Syntaxin-binding protein 5 (Stxbp5), Mus musculus

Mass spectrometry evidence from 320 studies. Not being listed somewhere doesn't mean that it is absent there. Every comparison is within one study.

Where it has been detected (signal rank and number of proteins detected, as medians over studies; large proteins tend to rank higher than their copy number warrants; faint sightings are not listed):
- alveolar macrophages: rank 590 of 4000 (1 study)
- mast cells: rank 780 of 6600 (1 study)
- medial prefrontal cortex: rank 550 of 2400 (1 study)
- bone marrow neutrophils: rank 800 of 4000 (3 studies, 690 to 1400)
- thalamus: rank 1000 of 5200 (2 studies, 990 to 1000)
- cultured hippocampal neurons: rank 1000 of 4400 (1 study)
- γδT17 cells: rank 1400 of 6100 (1 study)
- dentate gyrus: rank 1100 of 3800 (2 studies, 920 to 1200)
- hippocampus: rank 1200 of 4300 (42 studies, middle half 1000 to 1400)
- preosteoclasts: rank 1400 of 5600 (1 study)
- striatum: rank 1300 of 5100 (9 studies, middle half 1100 to 2000)
- lung neutrophils: rank 1200 of 4000 (2 studies, 860 to 1500)
- hypothalamus: rank 1500 of 6000 (7 studies, 920 to 2900)
- cerebral cortex: rank 1400 of 5000 (13 studies, middle half 1200 to 1500)
- brain: rank 1500 of 5200 (40 studies, middle half 1200 to 1700)
- corpus callosum: rank 1500 of 5100 (2 studies, 1300 to 1700)
- frontal cortex: rank 1600 of 5400 (2 studies, 880 to 2300)
- prefrontal cortex: rank 1600 of 5600 (4 studies, 920 to 2100)
- retina: rank 1500 of 4800 (7 studies, 980 to 2400)
- neural retina: rank 1700 of 6200 (2 studies, 1300 to 2200)
- blood progenitor cells: rank 2000 of 8300 (1 study)
- nucleus accumbens: rank 1300 of 3400 (2 studies, 1100 to 1600)
- mIMCD3 cells: rank 1700 of 5500 (1 study)
- leukemia stem cells: rank 1800 of 6100 (2 studies, 1200 to 2400)
- brainstem: rank 1700 of 5000 (2 studies, 1500 to 1900)
- mixed forebrain culture: rank 1400 of 3300 (1 study)
- lineage-negative bone marrow cells: rank 1600 of 4000 (1 study)
- cortex: rank 1700 of 4200 (3 studies, 1200 to 2800)
- natural killer cells: rank 1800 of 4600 (1 study)
- cerebellum: rank 2100 of 6000 (7 studies, 860 to 2900)
- hippocampal neurons: rank 2300 of 7300 (2 studies, 2000 to 2500)
- thymus: rank 2400 of 7800 (3 studies, 1300 to 4000)
- blood myeloid cells: rank 2100 of 6000 (1 study)
- olfactory bulb: rank 2000 of 5200 (2 studies, 1300 to 2600)
- Hoxb8-derived neutrophils: rank 1700 of 3900 (1 study)
- pancreatic islets: rank 2100 of 5900 (5 studies, 1300 to 2700)
- hippocampal CA pyramidal cell layer: rank 1700 of 3800 (1 study)
- spinal cord: rank 1600 of 3400 (4 studies, 1600 to 2200)
- Ba/F3 cells: rank 2100 of 5300 (2 studies, 1900 to 2200)
- dentate gyrus granule cell layer: rank 1700 of 3700 (1 study)
- BV-2 cells: rank 2100 of 5300 (2 studies, 1500 to 2600)
- synovial fluid cells: rank 1600 of 3100 (1 study)
- lung adenocarcinoma cells: rank 2200 of 5500 (1 study)
- primary neurons: rank 2900 of 9200 (1 study)
- visceral adipose tissue: rank 2800 of 8700 (1 study)
- bone marrow-derived macrophages: rank 2400 of 6100 (9 studies, middle half 2000 to 2500)
- subcutaneous adipose tissue: rank 2900 of 8700 (1 study)
- Purkinje cells: rank 1600 of 2600 (1 study)
- MIN6 cells: rank 2900 of 8300 (1 study)
- Hoxb8-derived macrophages: rank 2100 of 4300 (1 study)
- cortico-hippocampal neurons: rank 2000 of 3800 (1 study)
- brown adipose tissue: rank 2900 of 7900 (1 study)
- microglia: rank 2500 of 6100 (8 studies, middle half 2200 to 3000)
- forebrain excitatory neurons: rank 2200 of 4700 (1 study)
- preMegE bone marrow progenitors: rank 2100 of 4200 (1 study)
- forebrain: rank 2900 of 7600 (1 study)
- spermatocytes: rank 2800 of 7000 (1 study)
- bone marrow: rank 2200 of 4400 (4 studies, 1500 to 3300)
- immortalized bone marrow-derived macrophages: rank 2500 of 5400 (2 studies, 2400 to 2600)
- IMG microglial cells: rank 3000 of 7700 (2 studies, 2800 to 3200)
- kidney: rank 3000 of 7700 (4 studies, 1800 to 5000)
- naive CD8+ T cells: rank 2300 of 4300 (1 study)
- cortical thymic epithelial cells: rank 1900 of 2900 (1 study)
- lung tumor: rank 2400 of 4400 (1 study)
- blood basophils: rank 2200 of 3700 (1 study)
- midbrain: rank 2600 of 5100 (1 study)
- pelvis: rank 2900 of 6100 (1 study)
- cultured microglia: rank 3100 of 7000 (1 study)
- forearm bone: rank 3000 of 6400 (1 study)
- liver endothelial cells: rank 2400 of 4100 (1 study)
- glomeruli: rank 3700 of 9700 (1 study)
- NIH-3T3 cells: rank 3100 of 6800 (1 study)
- femur: rank 3000 of 6200 (1 study)
- sciatic nerve: rank 3200 of 6800 (2 studies, 2600 to 3700)
- muscle: rank 2300 of 3500 (1 study)
- hematopoietic progenitor cells: rank 3200 of 6600 (1 study)
- kidney glomerulus: rank 3700 of 8800 (1 study)
- circle of Willis: rank 2500 of 4000 (1 study)
- RAW264.7 cells: rank 2900 of 5300 (3 studies, 2400 to 3300)
- Hoxb8 progenitor cells: rank 2800 of 4800 (1 study)
- AML cells: rank 3000 of 5600 (1 study)
- cytotoxic T cells: rank 3300 of 6600 (5 studies, 3100 to 3400)
- spleen: rank 3600 of 7800 (8 studies, middle half 3300 to 4100)
- inhibitory forebrain neurons: rank 2600 of 3800 (1 study)
- dorsal root ganglion: rank 3700 of 7900 (3 studies, 2500 to 4300)
- aorta: rank 2900 of 4800 (1 study)
- colon epithelial cells: rank 3700 of 7700 (1 study)
- liver sinusoidal endothelial cells: rank 3500 of 6500 (1 study)
- heart: rank 3100 of 5100 (2 studies, 2100 to 4200)
- cortical neurons: rank 3300 of 5500 (7 studies, 1600 to 3800)
- preCFU-E bone marrow progenitors: rank 2900 of 4400 (1 study)
- brain endothelial cells: rank 3800 of 7200 (1 study)
- naive CD4+ T cells: rank 3000 of 4500 (1 study)
- bone marrow monocytes: rank 2800 of 4100 (1 study)
- liver: rank 4000 of 7800 (9 studies, middle half 3000 to 4700)
- astrocytes: rank 3700 of 6800 (2 studies, 3000 to 4300)
- peritoneal macrophages: rank 3700 of 6800 (1 study)
- spinal cord macrophages: rank 4100 of 8400 (1 study)
- colon: rank 4100 of 8200 (4 studies, 2000 to 5400)
- neuroblastoma tumor: rank 4200 of 8200 (2 studies, 3800 to 4500)
- embryonic fibroblasts: rank 4000 of 7700 (3 studies, 3100 to 5400)
- T cells: rank 3800 of 6800 (2 studies, 3500 to 4100)
- round spermatids: rank 3900 of 7000 (1 study)
- gonadal white adipocytes: rank 4100 of 7600 (1 study)
- CD8+ T cells: rank 3800 of 6700 (7 studies, 1600 to 4900)
- E0771 cells: rank 3700 of 6000 (1 study)
- glomerulus: rank 3700 of 6200 (2 studies, 3600 to 3900)
- pancreas: rank 4100 of 7400 (2 studies, 3600 to 4600)
- CD4+ T cells: rank 4000 of 7100 (5 studies, 2800 to 4800)
- subcutaneous white adipose tissue: rank 4000 of 6900 (2 studies, 3100 to 4900)
- NSC-34 cells: rank 3900 of 6300 (1 study)
- N9 microglia: rank 3900 of 6300 (1 study)
- LM3 cells: rank 3700 of 5800 (1 study)
- lung: rank 4400 of 7900 (5 studies, 1400 to 6300)
- paw skin: rank 4100 of 6900 (2 studies, 3500 to 4700)
- hepatoma cells: rank 4600 of 8600 (1 study)
- B cells: rank 4200 of 7000 (2 studies, 4000 to 4300)
- kidney tubules: rank 3800 of 5600 (1 study)
- cortical astrocytes: rank 4100 of 6500 (1 study)
- Th2 cells: rank 4300 of 7100 (1 study)
- lymph node T cells: rank 4300 of 7000 (1 study)
- cancer-associated fibroblasts: rank 3800 of 5500 (1 study)
- Neuro-2a cells: rank 4400 of 7200 (2 studies, 4100 to 4600)
- splenic red pulp macrophages: rank 4100 of 6400 (1 study)
- intestine: rank 4700 of 8000 (1 study)
- lung fibroblasts: rank 4500 of 7100 (1 study)
- ileum: rank 4200 of 6100 (1 study)
- stomach: rank 4700 of 7700 (3 studies, 4100 to 5500)
- ML-1 cells: rank 4600 of 7100 (1 study)
- large intestine: rank 4700 of 7300 (1 study)
- fibroblasts: rank 5000 of 7900 (1 study)
- MutuDC cells: rank 4500 of 6400 (1 study)
- hippocampal graft (Homo sapiens with Mus musculus): rank 4900 of 7600 (1 study)
- thoracic aorta: rank 5200 of 7900 (1 study)
- spermatogonia: rank 5000 of 7300 (1 study)
- Hepa 1-6 cells: rank 5300 of 7800 (1 study)
- testis: rank 5800 of 8400 (3 studies, 4300 to 7300)

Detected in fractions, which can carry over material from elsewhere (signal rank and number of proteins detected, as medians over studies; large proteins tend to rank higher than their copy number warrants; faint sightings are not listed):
- brain, membranes: rank 330 of 3900 (3 studies, 220 to 910)
- brain, synaptoneurosomes: rank 610 of 4300 (1 study)
- forebrain, integral membranes: rank 450 of 1900 (1 study)
- retina, membranes: rank 730 of 4200 (1 study)
- hippocampus, FACS-sorted mossy fiber synaptosomes: rank 590 of 2400 (1 study)
- cerebral cortex, synaptoneurosomes: rank 1100 of 8600 (1 study)
- cerebral cortex, synaptosomes: rank 1100 of 6400 (2 studies, 800 to 1400)
- striatum synaptosomes, synaptosomes: rank 690 of 2500 (1 study)
- bone marrow, cytoplasm: rank 1400 of 8000 (1 study)
- synaptosomes: rank 880 of 3000 (1 study)
- striatum, synaptic membranes: rank 880 of 3000 (1 study)
- brain, synaptic vesicles: rank 920 of 3100 (1 study)
- bone marrow, membranes: rank 1600 of 8900 (1 study)
- hippocampus, synaptosomes: rank 1200 of 5000 (3 studies, 700 to 1200)
- bone marrow neutrophils, neutrophil extracellular traps: rank 1200 of 4600 (1 study)
- striatum, synaptosomes: rank 1600 of 7800 (1 study)
- cortical neuron neurites, neurites: rank 1300 of 4500 (1 study)
- hippocampus, cytosol: rank 1900 of 7800 (1 study)
- cerebral cortex, cytosol: rank 2000 of 8200 (1 study)

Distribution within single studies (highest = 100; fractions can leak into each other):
- BV-2 cells 100, cultured microglia 64, microglia 35
- brain 100, kidney 29, liver 27
- brain 100, bone marrow 45, spleen 33, lung 22, down to gonadal adipose tissue 15
- dorsal spinal cord 100, sciatic nerve 29, dorsal root ganglion 17, paw skin 16
- fractions of 4T1 cells: large extracellular vesicles 100, 2800 g pellet 74, blebbisomes 56, motile vesicles 40, down to small extracellular vesicles 36

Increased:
- 4 weeks vs 1 week of age — brain of C57BL/6J mice — 1.8-fold (n=9)
- day 4 neutrophils vs day 0 progenitors, control cells — neutrophils differentiated from mouse Hoxb8 cells for 4 days vs mouse Hoxb8 cell-derived progenitors, before differentiation — 2.3-fold (n=3)
- 8F mini-oocytes (day 21) vs in vivo fully grown oocytes — oocyte-like cells (mini-oocytes) induced in culture from mouse embryonic stem cells vs fully grown oocytes collected from ovaries of mice — 1.7-fold (n=3)

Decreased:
- LPS and IL-4 (24 h) vs naive — CD19+ B cells sorted from lymph nodes of adult C57BL/6 mice — 2.2-fold (n=3)
- AML1-ETO-driven vs MLL-AF9-driven leukemia — leukemia stem cell-enriched GFP+Kit+ bone marrow cells from mice transplanted with LSK cells transduced with an oncogene — 2.2-fold (n=4)
- 32 °C vs 37 °C, both in 350 mOsm/l medium — quiescent primary lung fibroblasts from mice, grown to confluence in culture — 1.4-fold (n=2)
- 4F mini-oocytes (day 21) vs in vivo fully grown oocytes — oocyte-like cells (mini-oocytes) induced in culture from mouse embryonic stem cells vs fully grown oocytes collected from ovaries of mice — 1.8-fold (n=3)

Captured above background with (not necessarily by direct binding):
- APEX2 labeling vs APEX2-negative control — streptavidin pull-downs from ventral midbrain of adult mice with APEX2 expressed in dopaminergic neurons — quantified only in VM APEX2 (n=4)

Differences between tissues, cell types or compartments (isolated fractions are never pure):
- MoVes vs large EVs — extracellular vesicles from mouse 4T1 breast cancer cells — 2.9-fold lower (n=3)
- brain capillary fraction vs whole brain lysate — Mus musculus — 3.1-fold lower (n=4)
- isolated brain endothelial cells vs full brain tissue — Mus musculus — 61-fold lower (n=4)
- dorsal spinal cord vs dorsal root ganglia — Mus musculus — 5.8-fold higher (n=6)
- kidney vs brain — Mus musculus — 3.1-fold lower (n=2)
- kidney vs brain — Mus musculus — 3.5-fold lower (n=2)
- liver vs brain — Mus musculus — 3.8-fold lower (n=2)
- lung vs liver, ZT7 — Mus musculus nuclear extract — 3.4-fold higher (n=3)
- lung vs liver, ZT10 — Mus musculus nuclear extract — 2.4-fold higher (n=3)
- preCFU-E vs preMegE, both wild type — Mus musculus — 2.1-fold lower (n=3)
- exosomes vs parental cell lysate — Mus musculus T-cell blasts — quantified only in CD8 exosomes (n=3)

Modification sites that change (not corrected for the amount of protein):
- S1059 phosphorylation (Q8K400): high KCl (56 mM, 5 min) vs low KCl (5.6 mM, 5 min) — cultured hippocampal neurons from mouse embryos (DIV21) — 3.2-fold higher (n=4)
- S1059 phosphorylation (Q8K400): pilocarpine-induced status epilepticus vs mock treatment, both 4 h after, diazepam given to both — hippocampus of adult male C57BL/6N mice — 1.4-fold lower (n=4)
- S1117 phosphorylation (Q8K400): high KCl (56 mM, 5 min) vs low KCl (5.6 mM, 5 min) — cultured hippocampal neurons from mouse embryos (DIV21) — 2-fold higher (n=4)
- S685 phosphorylation (Q8K400): TrkC D240A;D242A knock-in vs wild type — cortex of 4-6 week-old mice — 1.5-fold lower (n=4)
- S693 phosphorylation (Q8K400): JAK2 V617F vs wild-type JAK2, both untreated — mouse Ba/F3 pro-B cells expressing JAK2 — 2-fold higher (n=4)
- S693 phosphorylation (Q8K400): quizartinib (24 h) vs untreated — mouse Ba/F3 cells expressing FLT3-ITD with the insertion in the juxtamembrane domain — 2-fold lower (n=4)
- S724 phosphorylation (Q8K400): LY2090314 (100 nM, 20 min) vs DMSO — mouse 3T3-L1 adipocytes differentiated in culture — 2.2-fold higher (n=4)
- S760 phosphorylation (Q8K400): insulin (100 nM, 10 min) vs no insulin, in control cells — mouse 3T3-L1 adipocytes differentiated in culture — 1.9-fold lower (n=6)
- S760 phosphorylation (Q8K400): insulin (100 nM, 10 min) vs no insulin, in dexamethasone-treated cells — mouse 3T3-L1 adipocytes differentiated in culture — 1.7-fold lower (n=4)
- S760 phosphorylation (Q8K400): insulin (100 nM, 10 min) vs no insulin, in MPQ-treated cells — mouse 3T3-L1 adipocytes differentiated in culture — 2.2-fold lower (n=4)
- S760 phosphorylation (Q8K400): quizartinib (1.5 h) vs untreated — mouse Ba/F3 cells expressing FLT3-ITD with the insertion in the juxtamembrane domain — 1.9-fold higher (n=4)
- S760 phosphorylation (Q8K400): 450 mOsm/l medium vs 350 mOsm/l control, both at 37 °C — quiescent primary lung fibroblasts from mice, grown to confluence in culture — 1.8-fold higher (n=2)
- S760 phosphorylation (Q8K400): compound 258 (2 h) vs vehicle (2 h) — muscle bundles of mice — 1.8-fold higher (n=5)
- S760 phosphorylation (Q8K400): BVD-523 vs no inhibitor, Erk1 R84S, day 3 — mouse NIH3T3 cell clones stably expressing human Erk1 — 2.1-fold lower (n=3)
- S782 phosphorylation (Q8K400): JAK2 V617F vs wild-type JAK2, both untreated — mouse Ba/F3 pro-B cells expressing JAK2 — 3.1-fold lower (n=4)
- S783 phosphorylation (Q8K400): 9 µM SP600125 (24 h) vs vehicle — immortalised PER2::LUC mouse embryonic fibroblasts — 1.9-fold lower (n=4)
- S786 phosphorylation (Q8K400): 9 µM SP600125 (24 h) vs vehicle — immortalised PER2::LUC mouse embryonic fibroblasts — 1.9-fold lower (n=4)
- S786 phosphorylation (Q8K400): 32 °C vs 37 °C, both in 350 mOsm/l medium — quiescent primary lung fibroblasts from mice, grown to confluence in culture — 1.5-fold lower (n=2)
- S903 phosphorylation (Q8K400): 32 °C vs 37 °C, both in 350 mOsm/l medium — quiescent primary lung fibroblasts from mice, grown to confluence in culture — 1.9-fold lower (n=2)